ELF1 (ETS-related transcription factor Elf-1), Homo sapiens [P32519] (entries 1 to 174 of 349)

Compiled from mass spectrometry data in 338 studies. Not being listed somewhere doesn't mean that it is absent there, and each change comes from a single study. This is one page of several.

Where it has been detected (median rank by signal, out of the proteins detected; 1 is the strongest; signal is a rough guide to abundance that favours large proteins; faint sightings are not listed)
Ramos cells: #890 of 5500 (4 studies, 640 to 1200)
SEM cells: #1300 of 8100 (1 study)
spleen: #840 of 3200 (1 study)
CD34+ hematopoietic stem/progenitor cells: #1200 of 7000 (1 study)
RS4;11 cells: #1200 of 5800 (1 study)
CD4+ T cells: #1500 of 7700 (3 studies, 1000 to 2500)
thymus: #990 of 3100 (1 study)
ML-2 cells: #1400 of 5800 (1 study)
chronic lymphocytic leukemia cells: #1100 of 3800 (3 studies, 870 to 1200)
memory T cells: #1400 of 5500 (1 study)
OPM-2 cells: #1700 of 8100 (1 study)
RC-K8 cells: #1700 of 7800 (1 study)
MV4-11 cells: #1600 of 6300 (6 studies, 1000 to 3000)
AML cells: #1600 of 5700 (3 studies, 1100 to 2100)
naive T cells: #1500 of 5400 (1 study)
SK-N-BE(2) cells: #1800 of 7600 (1 study)
THP-1 cells: #1500 of 5000 (16 studies, middle half 980 to 1800)
peripheral blood leukocytes: #1400 of 4100 (1 study)
CD8+ T cells: #1100 of 2600 (1 study)
leukemic stem/progenitor cells: #2000 of 7800 (1 study)
THP-1 cells (Homo sapiens with Semliki Forest virus): #1600 of 4900 (1 study)
mobilized peripheral blood CD34+ cells: #2100 of 8300 (1 study)
CD3+ T cells: #1300 of 3100 (1 study)
PLB-985 cells: #1800 of 5900 (1 study)
naive B cells: #1400 of 3300 (2 studies, 1300 to 1500)
MOLM-13 cells: #1800 of 5800 (3 studies, 1300 to 3100)
JJN-3 cells: #2200 of 8400 (1 study)
OCI-AML2 cells: #1800 of 5200 (2 studies, 1700 to 1800)
peripheral blood leukemia cells: #1800 of 5600 (3 studies, 1400 to 2000)
T cells: #1800 of 5100 (3 studies, 1600 to 2600)
regulatory T cells: #1400 of 3100 (1 study)
tonsil: #1800 of 5000 (1 study)
conventional CD4+ T cells: #1400 of 3000 (1 study)
MelJuSo cells: #2000 of 6700 (1 study)
NCI-H929 cells: #2300 of 8500 (1 study)
KBM-7 cells: #2200 of 7500 (1 study)
SIG-M5 cells: #2000 of 5800 (1 study)
AMO-1 cells: #1900 of 5300 (1 study)
CD8+ CAR-T cells: #2100 of 6400 (1 study)
MOLT-4 cells: #2000 of 5600 (2 studies, 1900 to 2000)
PL-21 cells: #2000 of 5700 (1 study)
AML blasts: #2000 of 5800 (2 studies, 1900 to 2100)
peripheral blood mononuclear cells: #2100 of 6100 (4 studies, 1000 to 2400)
LP-1 cells: #2400 of 8100 (1 study)
melanoma tumor: #1400 of 2700 (1 study)
OCI-AML5 cells: #2100 of 5900 (1 study)
ME-1 cells: #2100 of 5800 (1 study)
NALM-6 cells: #2500 of 8100 (1 study)
HL-60 cells: #2100 of 5400 (5 studies, 1400 to 2500)
acute myeloid leukemia cells: #1900 of 4300 (1 study)
Jurkat cells: #2300 of 6500 (14 studies, middle half 2000 to 2800)
peripheral blood AML blasts: #2100 of 5500 (1 study)
hematopoietic stem cells: #1700 of 3500 (1 study)
Kasumi-1 cells: #2000 of 4500 (2 studies, 1500 to 2500)
JeKo-1 cells: #2300 of 5500 (1 study)
SupT1 cells: #1500 of 2300 (1 study)
MD55A3 cells: #2700 of 7700 (1 study)
NB4 cells: #2200 of 4900 (2 studies, 2000 to 2300)
EOL-1 cells: #2400 of 5900 (1 study)
THP-1 macrophages (Homo sapiens with Vaccinia virus): #2700 of 7200 (1 study)
T-ALL cells: #2700 of 7500 (1 study)
intermediate monocytes: #2100 of 4100 (1 study)
OCI-AML3 cells: #2300 of 5200 (2 studies, 2300 to 2400)
bone marrow plasma cells: #2200 of 4400 (2 studies, 1700 to 2700)
KG-1a cells: #2600 of 6000 (1 study)
CD8+ T cell clones: #1800 of 2800 (1 study)
H460 cells: #2700 of 6500 (1 study)
THP-1 macrophages: #2500 of 5500 (4 studies, 2200 to 3800)
SW1463 cells: #3100 of 8600 (1 study)
skin-derived mast cells: #2200 of 4100 (1 study)
BeWo b30 cells: #2000 of 3400 (1 study)
HEL cells: #2600 of 5500 (1 study)
HEL92.1.7 cells: #2700 of 5800 (1 study)
cultured breast cell line: #2900 of 6900 (1 study)
colorectal cancer organoids: #2800 of 6300 (2 studies, 2100 to 3500)
colorectal adenoma: #2600 of 5200 (2 studies, 2300 to 2800)
MUTZ-3 cells: #2300 of 4200 (1 study)
CD4+CCR6+ T cells: #2500 of 5000 (1 study)
tumor: #2800 of 6200 (1 study)
KYSE-270 cells: #3300 of 8300 (1 study)
CD34+ bone marrow cells: #2300 of 4100 (1 study)
MM.1S cells: #2900 of 6400 (6 studies, 2400 to 3400)
KG-1 cells: #2900 of 6000 (1 study)
K029A cells: #3000 of 6600 (1 study)
SKM-1 cells: #2900 of 6000 (1 study)
HFFF-TERT fibroblasts (Homo sapiens with human cytomegalovirus): #3200 of 7300 (1 study)
LS180 cells: #3900 of 11000 (1 study)
SW480 cells: #3500 of 8500 (3 studies, 2100 to 5500)
SET-2 cells: #2900 of 5900 (1 study)
EBC-1 cells: #3200 of 7100 (1 study)
K562 cells: #3200 of 7100 (13 studies, middle half 3100 to 3800)
U937 cells: #2900 of 5400 (6 studies, 2100 to 3900)
pancreas: #2900 of 5400 (2 studies, 2700 to 3100)
22Rv1 cells: #2600 of 4200 (2 studies, 1800 to 3300)
HCT-15 cells: #3000 of 5900 (2 studies, 2600 to 3500)
CD4+ CAR-T cells: #2900 of 5100 (1 study)
Burkitt lymphoma tumor: #2800 of 4900 (1 study)
MCF7 and T47D cells: #3500 of 7400 (1 study)
RKO cells: #3400 of 7000 (5 studies, 1900 to 4700)
pancreatic cancer cell lines: #2400 of 3500 (1 study)
SD-1 cells: #3100 of 5700 (1 study)
SU.86.86 cells: #3700 of 7900 (1 study)
OCI-Ly1 cells: #3700 of 7900 (1 study)
exocrine pancreas: #3400 of 6700 (1 study)
LS1034 cells: #3700 of 7900 (1 study)
colorectal tumor: #4200 of 10000 (1 study)
SCC13 cells: #2800 of 4400 (1 study)
neutrophils: #3000 of 5000 (1 study)
blood neutrophils: #2800 of 4400 (2 studies)
jejunal enteroids: #3500 of 6700 (1 study)
DLD-1 cells: #3200 of 5600 (6 studies, 1600 to 4600)
Mono-Mac-6 cells: #3300 of 6000 (1 study)
EGI-1 cells: #3300 of 5800 (1 study)
KM12 cells: #3500 of 6700 (1 study)
HMy2.C1R cells: #3800 of 7700 (1 study)
BT-20 cells: #3900 of 8100 (1 study)
MEG-01 cells: #3700 of 7300 (2 studies, 2500 to 4800)
HCC1937 cells: #2800 of 4100 (1 study)
colon organoids: #3800 of 7500 (1 study)
SaOS-2 cells: #3200 of 5400 (2 studies, 2000 to 4400)
jejunal enterocytes: #3500 of 6200 (1 study)
ovarian tumor: #3800 of 7300 (1 study)
skin tumor: #3600 of 6500 (1 study)
urothelial cells: #3900 of 7500 (1 study)
MCF-7 cells: #3700 of 6900 (12 studies, middle half 2900 to 4100)
OE33 cells: #3300 of 5500 (1 study)
HT-29 cells: #4300 of 9100 (3 studies, 3200 to 4700)
HaCaT cells: #3900 of 7500 (4 studies, 2100 to 4900)
jejunal mucosa: #3600 of 6400 (1 study)
breast tumor: #3100 of 4700 (2 studies, 3100 to 3200)
melanoma: #3900 of 7400 (2 studies, 3700 to 4200)
MEL202 R625G-DEG cells: #4100 of 7900 (1 study)
MDA-MB-468 cells: #4200 of 8200 (2 studies, 3100 to 5300)
MCF10A cells: #3800 of 6800 (4 studies, 3100 to 5700)
MM6 cells: #3600 of 5900 (1 study)
HCT116 cells: #4200 of 7800 (7 studies, 3300 to 4700)
HepG2 cells: #4100 of 7700 (9 studies, middle half 3400 to 4200)
breast: #3600 of 5900 (1 study)
urothelial cells (Homo sapiens with BK polyomavirus): #4100 of 7500 (1 study)
Huh7 cells: #4300 of 8200 (5 studies, 300 to 4600)
mesenchymal stem cells: #3900 of 6900 (2 studies)
iPSC-derived microglia: #3900 of 6500 (1 study)
Calu-3 cells: #4100 of 7400 (2 studies, 3600 to 4600)
PSN1 cells: #4500 of 8900 (1 study)
BJ-5ta cells: #3900 of 6400 (1 study)
U1 cells (Homo sapiens with Human immunodeficiency virus 1): #3900 of 6400 (1 study)
LNCaP cells: #4500 of 8800 (1 study)
A549 cells: #4300 of 8000 (7 studies, 2800 to 6300)
endothelial colony forming cells: #4400 of 8300 (1 study)
articular chondrocytes: #4100 of 7200 (1 study)
MDA-MB-231 cells: #4700 of 9300 (5 studies, 4000 to 5500)
A375 cells: #4400 of 8000 (3 studies, 3900 to 4800)
Hep3B2.1-7 cells: #4000 of 6600 (1 study)
AsPC-1 cells: #4000 of 6700 (1 study)
vertebra: #3700 of 5700 (1 study)
NCI-H1568 cells: #4200 of 7200 (1 study)
Caco-2 cells: #3900 of 6300 (2 studies, 3100 to 4700)
NCI-H660 cells: #4800 of 9500 (1 study)
trophectoderm-like cells: #4600 of 8600 (1 study)
Caco-2 cells (Homo sapiens with Severe acute respiratory syndrome coronavirus 2): #4000 of 6300 (2 studies, 3500 to 4400)
liver metastasis: #4200 of 7000 (1 study)
MIA PaCa-2 cells: #3900 of 6100 (1 study)
VL-17A cells: #3900 of 6100 (1 study)
gastric cancer cell lines: #4300 of 7500 (1 study)
KM12L4a cells: #3800 of 5600 (1 study)
iPSC-derived macrophages: #3700 of 5300 (1 study)
HaCaT cells (Homo sapiens with Human alphaherpesvirus 1): #4100 of 6600 (1 study)
N/TERT-1 keratinocytes: #4200 of 6900 (1 study)
luminal progenitor cells: #3900 of 5800 (1 study)
WM239A cells: #4400 of 7200 (1 study)
UT-7 cells: #3900 of 5900 (1 study)
intestinal organoid monolayers (Homo sapiens with microbial community): #4100 of 6300 (1 study)
iPSC-derived retinal pigment epithelium: #4500 of 7600 (1 study)
GP2d cells: #4100 of 6200 (1 study)